# TATA-box binding protein associated factor 7 (TAF7), Chlorocebus sabaeus

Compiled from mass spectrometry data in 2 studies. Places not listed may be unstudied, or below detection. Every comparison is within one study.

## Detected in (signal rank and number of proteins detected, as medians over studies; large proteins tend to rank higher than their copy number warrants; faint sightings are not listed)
Vero E6 cells; #1900 of 6100 (1 study)
Vero E6 cells (Chlorocebus sabaeus with Severe acute respiratory syndrome coronavirus 2); #2700 of 6100 (1 study)
COS-7 cells; #4600 of 7900 (1 study)

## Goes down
Vero E6 African green monkey kidney cells; SARS-CoV-2 infection (24 h) vs mock: 1.4-fold (n=3)